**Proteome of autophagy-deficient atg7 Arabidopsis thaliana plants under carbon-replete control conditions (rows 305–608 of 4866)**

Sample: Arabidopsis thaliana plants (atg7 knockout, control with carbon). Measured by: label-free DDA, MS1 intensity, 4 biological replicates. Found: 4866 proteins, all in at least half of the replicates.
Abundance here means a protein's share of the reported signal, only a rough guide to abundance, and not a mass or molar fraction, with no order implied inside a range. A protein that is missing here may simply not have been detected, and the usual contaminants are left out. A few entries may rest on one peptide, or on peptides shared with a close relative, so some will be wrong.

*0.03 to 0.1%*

| Gene | Accession | Protein name |
| --- | --- | --- |
| ACBP6 | P57752 | Acyl-CoA-binding domain-containing protein 6 |
| ACCT2 | Q8S4Y1 | Acetyl-CoA acetyltransferase 2 |
| ACLA-3 | O80526 | ATP-citrate synthase alpha chain protein 3 |
| ACR11 | Q9FZ47 | ACT domain-containing protein ACR11 |
| ACS | B9DGD6 | Acetyl-coenzyme A synthetase, chloroplastic/glyoxysomal |
| ACX1 | O65202 | Peroxisomal acyl-coenzyme A oxidase 1 |
| ADF3 | Q9ZSK4 | Actin-depolymerizing factor 3 |
| ADK2 | Q9LZG0 | Adenosine kinase 2 |
| AED3 | O04496 | Aspartyl protease AED3 |
| AGT1 | Q56YA5 | Serine--glyoxylate aminotransferase |
| AHA2 | P19456 | ATPase 2, plasma membrane-type |
| AHB1 | O24520 | Anaerobic nitrite reductase AHB1 |
| AIP1-2 | Q9LV35 | Actin-interacting protein 1-2 |
| AKHSDH1 | Q9SA18 | Bifunctional aspartokinase/homoserine dehydrogenase 1, chloroplastic |
| AKR2A | Q9SAR5 | Ankyrin repeat domain-containing protein 2A |
| ALATS | P36428 | Alanine--tRNA ligase |
| ALDH10A8 | Q9S795 | Aminoaldehyde dehydrogenase ALDH10A8, chloroplastic |
| ALDH2B4 | Q9SU63 | Aldehyde dehydrogenase family 2 member B4, mitochondrial |
| ALDH2C4 | Q56YU0 | Aldehyde dehydrogenase family 2 member C4 |
| ALDH7B4 | Q9SYG7 | Aldehyde dehydrogenase family 7 member B4 |
| APS2 | Q43870 | ATP sulfurylase 2 |
| APT1 | P31166 | Adenine phosphoribosyltransferase 1, chloroplastic |
| APXS | Q42592 | L-ascorbate peroxidase S, chloroplastic/mitochondrial |
| ASP3 | P46644 | Aspartate aminotransferase 3, chloroplastic |
| At1g09640 | O04487 | Probable elongation factor 1-gamma 1 |
| At1g14810 | AT1G14810 | Semialdehyde dehydrogenase family protein |
| At1g18270 | AT1G18270 | Ketose-bisphosphate aldolase class-II family protein |
| At1g19130 | AT1G19130 | RmlC-like jelly roll fold protein |
| At1g20970 | AT1G20970 | Calponin-like domain protein |
| AT1G29250.1 | AT1G29250.1 | INVOLVED IN rRNA PROCESSING 5 |
| At1g29470 | Q6NPR7 | Probable methyltransferase PMT24 |
| At1g52360 | Q9C827 | Coatomer subunit beta'-2 |
| At1g60710 | Q93ZN2 | Probable aldo-keto reductase 4 |
| At1g66430 | Q9C524 | Probable fructokinase-6, chloroplastic |
| At1g67280 | Q8W593 | Probable lactoylglutathione lyase, chloroplastic |
| At1g74260 | Q9M8D3 | Probable phosphoribosylformylglycinamidine synthase, chloroplastic/mitochondrial |
| At2g21250 | AT2G21250 | NAD(P)-linked oxidoreductase superfamily protein |
| At2g25970 | AT2G25970 | K Homology domain-containing protein |
| AT2G30200.1 | AT2G30200.1 | EMBRYO DEFECTIVE 3147, malonyl CoA-ACP malonyltransferase |
| At2g33210 | Q8L7B5 | Chaperonin CPN60-like 1, mitochondrial |
| At2g35040 | AT2G35040 | MGS-like domain-containing protein |
| AT2G35660.1 | AT2G35660.1 |  |
| At2g37660 | O80934 | Uncharacterized protein At2g37660, chloroplastic |
| At2g45300 | P05466 | 3-phosphoshikimate 1-carboxyvinyltransferase, chloroplastic |
| At3g08740 | AT3G08740 | Elongation factor P (EF-P) family protein |
| At3g13860 | Q93ZM7 | Chaperonin CPN60-like 2, mitochondrial |
| At3g13930 | Q8RWN9 | Dihydrolipoyllysine-residue acetyltransferase component 2 of pyruvate dehydrogenase complex, mitochondrial |
| At3g23600 | AT3G23600 | Dienelactone hydrolase domain-containing protein |
| At3g24170 | P48641 | Glutathione reductase, cytosolic |
| At3g26450 | AT3G26450 | Major latex protein, putative |
| At3g55410 | AT3G55410 | 2-oxoglutarate dehydrogenase, E1 subunit-like protein |
| At3g62530 | AT3G62530 | Uncharacterized protein At3g62530 |
| At4g09670 | Q9SZ83 | Uncharacterized oxidoreductase At4g09670 |
| At4g10480 | Q9SZY1 | Nascent polypeptide-associated complex subunit alpha-like protein 4 |
| At4g15390 | AT4G15390 | HSR201 like protein |
| At4g22670 | Q93YR3 | FAM10 family protein At4g22670 |
| At4g24830 | Q9SZX3 | Argininosuccinate synthase, chloroplastic |
| At4g31480 | Q9SV21 | Coatomer subunit beta-1 |
| AT4G36420.1 | AT4G36420.1 |  |
| At4g38220 | AT4G38220 | aquaporin interactor |
| At5g02240 | Q94EG6 | Uncharacterized protein At5g02240 |
| At5g06110 | AT5G06110 | ZUOTIN-RELATED FACTOR 1b, gonidialess A/Zuotin related factor A2, gonidialess A/Zuotin related factor A1 |
| At5g06290 | Q9C5R8 | 2-Cys peroxiredoxin BAS1-like, chloroplastic |
| AT5G19820.1 | AT5G19820.1 | EMBRYO DEFECTIVE 2734, (karyopherin enabling the transport of the cytoplasmic HYL1 |
| At5g23830 | AT5G23830 | MD-2-related lipid-recognition domain-containing protein |
| At5g27470 | Q39230 | Serine--tRNA ligase, cytoplasmic |
| AT5G36700.1 | AT5G36700.1 | 2-phosphoglycolate phosphatase 1 |
| At5g40450 | AT5G40450 | Regulator of bulb biogenesis1 |
| At5g55070 | Q9FLQ4 | Dihydrolipoyllysine-residue succinyltransferase component of 2-oxoglutarate dehydrogenase complex 1, mitochondrial |
| At5g58330 | Q8H1E2 | Malate dehydrogenase [NADP], chloroplastic |
| At5g63680 | AT5G63680 | Pyruvate kinase |
| ATX1 | Q94BT9 | Copper transport protein ATX1 |
| BCA4 | Q94CE4 | Beta carbonic anhydrase 4 |
| BCAT3 | Q9M401 | Branched-chain-amino-acid aminotransferase 3, chloroplastic |
| BCAT4 | Q9LE06 | Methionine aminotransferase BCAT4 |
| BGLU23 | Q9SR37 | Beta-glucosidase 23 |
| BTR1 | Q9LZ82 | Protein BTR1 |
| CAC3 | Q9LD43 | Acetyl-coenzyme A carboxylase carboxyl transferase subunit alpha, chloroplastic |
| CAD4 | P48523 | Cinnamyl alcohol dehydrogenase 4 |
| CAD5 | O49482 | Cinnamyl alcohol dehydrogenase 5 |
| CAD9 | P42734 | Probable cinnamyl alcohol dehydrogenase 9 |
| CAP1 | O65902 | Cyclase-associated protein 1 |
| CARA | Q9LVW7 | Carbamoyl phosphate synthase small chain, chloroplastic |
| CBSX3 | Q9LEV3 | CBS domain-containing protein CBSX3, mitochondrial |
| CCH | O82089 | Copper transport protein CCH |
| CCOAOMT1 | O49499 | Caffeoyl-CoA O-methyltransferase 1 |
| CCT1 | P28769 | T-complex protein 1 subunit alpha |
| CCT2 | Q940P8 | T-complex protein 1 subunit beta |
| CCT5 | O04450 | T-complex protein 1 subunit epsilon |
| CCT6A | Q9M888 | T-complex protein 1 subunit zeta 1 |
| CCT7 | Q9SF16 | T-complex protein 1 subunit eta |
| CGS1 | P55217 | Cystathionine gamma-synthase 1, chloroplastic |
| CHLP | Q9CA67 | Geranylgeranyl diphosphate reductase, chloroplastic |
| CINV1 | Q9LQF2 | Alkaline/neutral invertase CINV1 |
| CLPP4 | Q94B60 | ATP-dependent Clp protease proteolytic subunit 4, chloroplastic |
| CLPP5 | Q9S834 | ATP-dependent Clp protease proteolytic subunit 5, chloroplastic |
| CML13 | Q94AZ4 | Probable calcium-binding protein CML13 |
| CP29A | Q43349 | 29 kDa ribonucleoprotein, chloroplastic |
| CP29B | Q9ZUU4 | RNA-binding protein CP29B, chloroplastic |
| CP33 | Q39061 | RNA-binding protein CP33, chloroplastic |
| CPN10 | P34893 | 10 kDa chaperonin, mitochondrial |
| CPN10-2 | O80504 | 10 kDa chaperonin 2, chloroplastic |
| CPN60B1 | P21240 | Chaperonin 60 subunit beta 1, chloroplastic |
| CPX1 | Q9LR75 | Coproporphyrinogen-III oxidase 1, chloroplastic |
| CSP41B | Q9SA52 | Chloroplast stem-loop binding protein of 41 kDa b, chloroplastic |
| CYP73A5 | P92994 | Trans-cinnamate 4-monooxygenase |
| CYS6 | Q8H0X6 | Cysteine proteinase inhibitor 6 |
| DDI1 | Q1EBV4 | Protein DNA-DAMAGE INDUCIBLE 1 |
| DHAD | Q9LIR4 | Dihydroxy-acid dehydratase, chloroplastic |
| DRT112 | P42699 | Plastocyanin major isoform, chloroplastic |
| E1 ALPHA | P52901 | Pyruvate dehydrogenase E1 component subunit alpha-1, mitochondrial |
| ELF5A-2 | Q93VP3 | Eukaryotic translation initiation factor 5A-2 |
| EMB1027 | O23247 | Arginine--tRNA ligase, chloroplastic/mitochondrial |
| ENO1 | Q9C9C4 | Enolase 1, chloroplastic |
| FAB2 | O22832 | Stearoyl-[acyl-carrier-protein] 9-desaturase 7, chloroplastic |
| FKBP62 | Q38931 | Peptidyl-prolyl cis-trans isomerase FKBP62 |
| FMOGS-OX3 | Q9SXE1 | Flavin-containing monooxygenase FMO GS-OX3 |
| FQR1 | Q9LSQ5 | NAD(P)H dehydrogenase (quinone) FQR1 |
| FTSZ1 | Q42545 | Cell division protein FtsZ homolog 1, chloroplastic |
| FUM1 | P93033 | Fumarate hydratase 1, mitochondrial |
| GAD2 | Q42472 | Glutamate decarboxylase 2 |
| GAPA2 | Q9LPW0 | Glyceraldehyde-3-phosphate dehydrogenase GAPA2, chloroplastic |
| GDI1 | Q96254 | Guanosine nucleotide diphosphate dissociation inhibitor 1 |
| GEP | Q8VZF3 | Probable glutamyl endopeptidase, chloroplastic |
| GER3 | P94072 | Germin-like protein subfamily 3 member 3 |
| GGP1 | Q9M0A7 | Gamma-glutamyl peptidase 1 |
| GLDP2 | O80988 | Glycine dehydrogenase (decarboxylating) 2, mitochondrial |
| GLN1-3 | Q9LVI8 | Glutamine synthetase cytosolic isozyme 1-3 |
| GLPK | Q9M8L4 | Glycerol kinase |
| GLYK | Q944I4 | D-glycerate 3-kinase, chloroplastic |
| GLYR1 | Q9LSV0 | Glyoxylate/succinic semialdehyde reductase 1 |
| GPX2 | O04922 | Probable glutathione peroxidase 2 |
| GRF2 | Q01525 | 14-3-3-like protein GF14 omega |
| GRF4 | P46077 | 14-3-3-like protein GF14 phi |
| GRF5 | P42645 | 14-3-3-like protein GF14 upsilon |
| GRF8 | P48348 | 14-3-3-like protein G-BOX factor 14 kappa |
| GRF9 | Q96299 | 14-3-3-like protein GF14 mu |
| GRXC2 | Q9FNE2 | Glutaredoxin-C2 |
| GSH2 | P46416 | Glutathione synthetase, chloroplastic |
| GSTL3 | Q9LZ06 | Glutathione S-transferase L3 |
| GSTU1 | Q9ZW30 | Glutathione S-transferase U1 |
| HACL | Q9LF46 | 2-hydroxyacyl-CoA lyase |
| HEMB1 | Q9SFH9 | Delta-aminolevulinic acid dehydratase 1, chloroplastic |
| HEME2 | O22886 | Uroporphyrinogen decarboxylase 2, chloroplastic |
| HISN4 | Q9SZ30 | Imidazole glycerol phosphate synthase hisHF, chloroplastic |
| HISN8 | Q9C5U8 | Histidinol dehydrogenase, chloroplastic |
| HS1 | Q9LUV2 | Stress-response A/B barrel domain-containing protein HS1 |
| HSP70-10 | Q9LDZ0 | Heat shock 70 kDa protein 10, mitochondrial |
| HSP70-7 | Q9LTX9 | Heat shock 70 kDa protein 7, chloroplastic |
| HSP70-9 | Q8GUM2 | Heat shock 70 kDa protein 9, mitochondrial |
| IDH1 | Q8LFC0 | Isocitrate dehydrogenase [NAD] regulatory subunit 1, mitochondrial |
| IDH5 | Q945K7 | Isocitrate dehydrogenase [NAD] catalytic subunit 5, mitochondrial |
| IMPA2 | F4JL11 | Importin subunit alpha-2 |
| IPP2 | Q42553 | Isopentenyl-diphosphate Delta-isomerase II, chloroplastic |
| ISPG | F4K0E8 | 4-hydroxy-3-methylbut-2-en-1-yl diphosphate synthase (ferredoxin), chloroplastic |
| JAL34 | O04310 | Jacalin-related lectin 34 |
| KAS1 | P52410 | 3-oxoacyl-[acyl-carrier-protein] synthase I, chloroplastic |
| LHCB1.3 | P04778 | Chlorophyll a-b binding protein 1, chloroplastic |
| LPD2 | F4JLP5 | Dihydrolipoyl dehydrogenase 2, chloroplastic |
| LTA2 | Q9SQI8 | Dihydrolipoyllysine-residue acetyltransferase component 4 of pyruvate dehydrogenase complex, chloroplastic |
| LYSA2 | Q94A94 | Diaminopimelate decarboxylase 2, chloroplastic |
| MAM1 | Q9FG67 | Methylthioalkylmalate synthase 1, chloroplastic |
| MMT1 | Q9LTB2 | Methionine S-methyltransferase |
| MOD1 | Q9SLA8 | Enoyl-[acyl-carrier-protein] reductase [NADH], chloroplastic |
| MP3 | Q9SK39 | Probable steroid-binding protein 3 |
| MPPalpha1 | Q9ZU25 | Probable mitochondrial-processing peptidase subunit alpha-1, mitochondrial |
| MPPbeta | Q42290 | Probable mitochondrial-processing peptidase subunit beta, mitochondrial |
| MPT3 | Q9FMU6 | Mitochondrial phosphate carrier protein 3, mitochondrial |
| MTHFR2 | O80585 | Methylenetetrahydrofolate reductase (NADH) 2 |
| NAD-ME2 | Q8L7K9 | NAD-dependent malic enzyme 2, mitochondrial |
| NAP1;2 | Q9ZUP3 | Nucleosome assembly protein 1;2 |
| NDPK2 | O64903 | Nucleoside diphosphate kinase II, chloroplastic |
| NIA2 | P11035 | Nitrate reductase [NADH] 2 |
| NMT1 | Q9FR44 | Phosphoethanolamine N-methyltransferase 1 |
| NMT2 | Q944H0 | Phosphoethanolamine N-methyltransferase 2 |
| NRS/ER | Q9LQ04 | Bifunctional dTDP-4-dehydrorhamnose 3,5-epimerase/dTDP-4-dehydrorhamnose reductase |
| NTF2B | Q9C7F5 | Nuclear transport factor 2B |
| OVA2 | Q8RXK8 | Isoleucine--tRNA ligase, chloroplastic/mitochondrial |
| PAA1 | O81146 | Proteasome subunit alpha type-6-A |
| PAB1 | O23708 | Proteasome subunit alpha type-2-A |
| PAB4 | O22173 | Polyadenylate-binding protein 4 |
| PAB8 | Q9FXA2 | Polyadenylate-binding protein 8 |
| PAD2 | O24616 | Proteasome subunit alpha type-7-B |
| PAE1 | O81149 | Proteasome subunit alpha type-5-A |
| PAF1 | P34066 | Proteasome subunit alpha type-1-A |
| PAG1 | O23715 | Proteasome subunit alpha type-3 |
| PAP13 | Q8S9M1 | Probable plastid-lipid-associated protein 13, chloroplastic |
| PBA1 | Q8LD27 | Proteasome subunit beta type-6 |
| PBF1 | P42742 | Proteasome subunit beta type-1 |
| PCK1 | Q9T074 | Phosphoenolpyruvate carboxykinase (ATP) 1 |
| PDH-E1 ALPHA | O24457 | Pyruvate dehydrogenase E1 component subunit alpha-3, chloroplastic |
| PDIL1-2 | Q9SRG3 | Protein disulfide isomerase-like 1-2 |
| PDIL1-4 | Q9FF55 | Protein disulfide isomerase-like 1-4 |
| PDIL2-1 | O22263 | Protein disulfide-isomerase like 2-1 |
| PDX13 | Q8L940 | Pyridoxal 5'-phosphate synthase subunit PDX1.3 |
| PED1 | Q56WD9 | 3-ketoacyl-CoA thiolase 2, peroxisomal |
| PFP-BETA1 | Q8W4M5 | Pyrophosphate--fructose 6-phosphate 1-phosphotransferase subunit beta 1 |
| PGD3 | Q9FFR3 | 6-phosphogluconate dehydrogenase, decarboxylating 3, chloroplastic |
| PGI1 | Q8H103 | Glucose-6-phosphate isomerase 1, chloroplastic |
| PGIC | P34795 | Glucose-6-phosphate isomerase, cytosolic |
| PGM2 | Q9M9K1 | Probable 2,3-bisphosphoglycerate-independent phosphoglycerate mutase 2 |
| PGMP | Q9SCY0 | Phosphoglucomutase, chloroplastic |
| PHS1 | Q9LIB2 | Alpha-glucan phosphorylase 1 |
| PMDH2 | Q9ZP05 | Malate dehydrogenase 2, peroxisomal |
| PMM | O80840 | Phosphomannomutase |
| POP2 | Q94CE5 | Gamma-aminobutyrate transaminase POP2, mitochondrial |
| PORB | P21218 | Protochlorophyllide reductase B, chloroplastic |
| PP2AA1 | Q38845 | Serine/threonine-protein phosphatase 2A 65 kDa regulatory subunit A alpha isoform |
| PPA1 | Q93V56 | Soluble inorganic pyrophosphatase 1 |
| PPDK | O23404 | Pyruvate, phosphate dikinase 1, chloroplastic |
| PRF1 | Q42449 | Profilin-1 |
| PRF2 | Q42418 | Profilin-2 |
| PRXIIF | Q9M7T0 | Peroxiredoxin-2F, mitochondrial |
| PSRP2 | Q8VYM4 | Small ribosomal subunit protein cS22 |
| PURA | Q96529 | Adenylosuccinate synthetase, chloroplastic |
| PXM16 | O22941 | Insulin-degrading enzyme-like 1, peroxisomal |
| PYD1 | Q9LVI9 | Dihydropyrimidine dehydrogenase (NADP(+)), chloroplastic |
| PYRE-F | Q42586 | Uridine 5'-monophosphate synthase |
| RACK1B | Q9C4Z6 | Small ribosomal subunit protein RACK1y |
| RBG8 | Q03251 | Glycine-rich RNA-binding protein 8 |
| RFNR1 | Q9M0V6 | Ferredoxin--NADP reductase, root isozyme 1, chloroplastic |
| RGGC | Q9LVT8 | RGG repeats nuclear RNA binding protein C |
| RGP1 | Q9SRT9 | UDP-arabinopyranose mutase 1 |
| RPL10A | Q93VT9 | Large ribosomal subunit protein uL16z |
| RPL11 | Q9MAP3 | Large ribosomal subunit protein uL11c |
| RPL13AA | Q9SFU1 | Large ribosomal subunit protein uL13z |
| rpl14 | P56792 | Large ribosomal subunit protein uL14c |
| RPL15 | P25873 | Large ribosomal subunit protein uL15c |
| RPL24A | Q42347 | Large ribosomal subunit protein eL24z |
| RPL28A | O82204 | Large ribosomal subunit protein eL28z |
| RPL35A | Q9SF53 | Large ribosomal subunit protein uL29z |
| RPL35D | Q9LZ41 | Large ribosomal subunit protein uL29w |
| RPL36A | O80929 | Large ribosomal subunit protein eL36z |
| RPL37AC | Q8RXU5 | Large ribosomal subunit protein eL43y |
| RPL38A | O22860 | Large ribosomal subunit protein eL38z/eL38y |
| RPL3A | Q9SKX4 | Large ribosomal subunit protein uL3c |
| RPL4 | O50061 | Large ribosomal subunit protein uL4c |
| RPL6 | O23049 | Large ribosomal subunit protein uL6c |
| RPL7AA | P49692 | Large ribosomal subunit protein eL8z |
| RPL7B | P60040 | Large ribosomal subunit protein uL30y |
| RPL9 | P25864 | Large ribosomal subunit protein bL9c |
| RPN11 | Q9LT08 | 26S proteasome non-ATPase regulatory subunit 14 homolog |
| RPN2A | O48844 | 26S proteasome non-ATPase regulatory subunit 1 homolog A |
| RPN6 | Q9LP45 | 26S proteasome non-ATPase regulatory subunit 11 homolog |
| RPN7 | Q93Y35 | 26S proteasome non-ATPase regulatory subunit 6 homolog |
| RPP1A | Q8LCW9 | Large ribosomal subunit protein P1w |
| RPS10C | Q9LTF2 | Small ribosomal subunit protein eS10x |
| RPS13 | P42732 | Small ribosomal subunit protein uS13c |
| RPS15A | Q08112 | Small ribosomal subunit protein uS19u |
| RPS16B | Q9M8X9 | Small ribosomal subunit protein uS9y |
| rps2 | P56797 | Small ribosomal subunit protein uS2c |
| RPS20A | P49200 | Small ribosomal subunit protein uS10z/uS10x |
| RPS23A | Q9SF35 | Small ribosomal subunit protein uS12z |
| RPS24A | Q9SS17 | Small ribosomal subunit protein eS24z |
| RPS24B | Q8LC83 | Small ribosomal subunit protein eS24y |
| RPS27B | Q9M2F1 | Small ribosomal subunit protein eS27y |
| RPS28A | Q9SR73 | Small ribosomal subunit protein eS28z/eS28y |
| RPS2A | Q8L8Y0 | Small ribosomal subunit protein uS5z |
| rps3 | P56798 | Small ribosomal subunit protein uS3c |
| RPS30A | P49689 | Small ribosomal subunit protein eS30z/eS30y/eS30x |
| RPS3A | Q9SIP7 | Small ribosomal subunit protein uS3z |
| RPS3AB | Q42262 | Small ribosomal subunit protein eS1y |
| rps4 | P56799 | Small ribosomal subunit protein uS4c |
| rps5 | P93014 | Small ribosomal subunit protein uS5c |
| RPS7A | Q9C514 | Small ribosomal subunit protein eS7z |
| rps8 | P56801 | Small ribosomal subunit protein uS8c |
| RPT1A | Q9SSB5 | 26S proteasome regulatory subunit 7 homolog A |
| RPT2B | Q9SL67 | 26S proteasome regulatory subunit 4 homolog B |
| RPT3 | Q9SEI4 | 26S proteasome regulatory subunit 6B homolog |
| RPT4A | Q9SEI3 | 26S proteasome regulatory subunit 10B homolog A |
| RPT5A | Q9SEI2 | 26S proteasome regulatory subunit 6A homolog A |
| RPT6A | Q9C5U3 | 26S proteasome regulatory subunit 8 homolog A |
| SAM1 | P23686 | S-adenosylmethionine synthase 1 |
| SCPL29 | Q949Q7 | Serine carboxypeptidase-like 29 |
| SDH | Q9FJ95 | Sorbitol dehydrogenase |
| SEC31B | Q8L611 | Protein transport protein SEC31 homolog B |
| SFGH | Q8LAS8 | S-formylglutathione hydrolase |
| SHM3 | Q94JQ3 | Serine hydroxymethyltransferase 3, chloroplastic |
| SOT16 | Q9C9D0 | Cytosolic sulfotransferase 16 |
| SOT18 | Q9C9C9 | Cytosolic sulfotransferase 18 |
| SPDSYN1 | Q9ZUB3 | Spermidine synthase 1 |
| SSU1 | Q9ZW85 | 3-isopropylmalate dehydratase small subunit 1 |
| SUR1 | Q9SIV0 | S-alkyl-thiohydroximate lyase SUR1 |
| SUS1 | P49040 | Sucrose synthase 1 |
| SYNC1 | Q9SW96 | Asparagine--tRNA ligase, cytoplasmic 1 |
| TGG2 | Q9C5C2 | Myrosinase 2 |
| TIF3A1 | Q9LD55 | Eukaryotic translation initiation factor 3 subunit A |
| TIF3B1 | Q9C5Z1 | Eukaryotic translation initiation factor 3 subunit B |
| TIF3E1 | Q9C5Z3 | Eukaryotic translation initiation factor 3 subunit E |
| TIF3I1 | Q38884 | Eukaryotic translation initiation factor 3 subunit I |
| TRX5 | Q39241 | Thioredoxin H5 |
| TRXM2 | Q9SEU8 | Thioredoxin M2, chloroplastic |
| TS1 | Q9S7B5 | Threonine synthase 1, chloroplastic |
| TSB1 | P14671 | Tryptophan synthase beta chain 1, chloroplastic |
| TUBB8 | P29516 | Tubulin beta-8 chain |
| TUBB9 | P29517 | Tubulin beta-9 chain |
| TWN2 | P93736 | Valine--tRNA ligase, mitochondrial 1 |
| UGE1 | Q42605 | Bifunctional UDP-glucose 4-epimerase and UDP-xylose 4-epimerase 1 |
| VDAC3 | Q9SMX3 | Mitochondrial outer membrane protein porin 3 |
| VHA-C | Q9SDS7 | V-type proton ATPase subunit C |
| VHA-E1 | Q39258 | V-type proton ATPase subunit E1 |
| VHA-G1 | O82628 | V-type proton ATPase subunit G1 |
| WIN1 | Q9M8M7 | Acetylornithine aminotransferase, chloroplastic/mitochondrial |
| XYLA | Q9FKK7 | Xylose isomerase |